Proteins captured with GFP-tagged truncated WDR34 (Q158*) versus GFP alone in human hTERT-RPE1 WDR34-knockout cells

WDR34 (DYNC2I2) is a dynein-2 intermediate chain, needed for retrograde transport in primary cilia. The premature stop at glutamine 158 (Q158*), found in patients with skeletal ciliopathies, leaves only the N-terminal region, where dynein light chains bind, and removes the C-terminal WD-repeat propeller that contacts the heavy chain. WDR34-knockout hTERT-RPE1 cells stably expressed either GFP-tagged Q158* or GFP alone. After serum starvation and DSP crosslinking, GFP-tagged proteins were pulled down with GFP-Trap beads and compared by tandem mass tags.

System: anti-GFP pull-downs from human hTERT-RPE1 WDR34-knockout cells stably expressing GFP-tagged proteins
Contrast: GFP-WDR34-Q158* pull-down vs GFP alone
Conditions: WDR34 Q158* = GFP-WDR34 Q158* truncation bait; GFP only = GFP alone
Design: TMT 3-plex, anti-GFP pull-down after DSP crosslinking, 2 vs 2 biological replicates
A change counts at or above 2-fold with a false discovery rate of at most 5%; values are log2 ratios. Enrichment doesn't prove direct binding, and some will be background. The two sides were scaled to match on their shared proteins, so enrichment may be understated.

Of 2798 proteins compared, 15 were enriched.

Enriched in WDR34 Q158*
DYNLRB1 (Dynein light chain roadblock-type 1) [B1AKR6]: +3.7, 2/2 agree; A0A140VK66 (Testicular secretory protein Li 66): +2.5, 2/2 agree; DYNLT2B (Dynein light chain Tctex-type protein 2B) [Q8WW35]: +2.4, 2/2 agree; DYNLL2 (Dynein light chain 2, cytoplasmic) [Q96FJ2]: +2.2, 2/2 agree; EFHD2 (EF-hand domain family, member D2, isoform CRA_a) [A0A024QZ77]: +1.5, 2/2 agree; BANF1 (Barrier to autointegration factor 1, isoform CRA_a) [A0A024R5H0]: +1.4, 2/2 agree; DYNC2LI1 (Cytoplasmic dynein 2 light intermediate chain 1) [Q8TCX1]: +1.3, 2/2 agree; FADS2 (Acyl-CoA 6-desaturase) [O95864]: +1.3, 2/2 agree; DNCL1 (Dynein light chain) [Q6FGH9]: +1.3, 2/2 agree; IL1RN (Interleukin-1 receptor antagonist protein) [P18510]: +1.2, 2/2 agree; CDKN1B (Cyclin-dependent kinase inhibitor 1B) [Q6I9V6]: +1.2, 2/2 agree; UBE2L6 (Ubiquitin/ISG15-conjugating enzyme E2 L6) [O14933]: +1.1, 2/2 agree; APIP (Methylthioribulose-1-phosphate dehydratase) [Q96GX9]: +1.1, 2/2 agree; GLUL (Glutamine synthetase) [A0A2R8YDT1]: +1.0, 2/2 agree; MYLK (Myosin light chain kinase, smooth muscle) [Q15746]: +1.0, 2/2 agree.

The clearest enrichments are dynein light chains (DYNLRB1, DYNLT2B, DYNLL2, DYNLL1) together with the light intermediate chain DYNC2LI1. This fits the retained N-terminal light-chain-binding region of the truncated protein. The weaker hits, such as IL1RN, GLUL or MYLK, have no clear link to dynein-2 and may be nonspecific.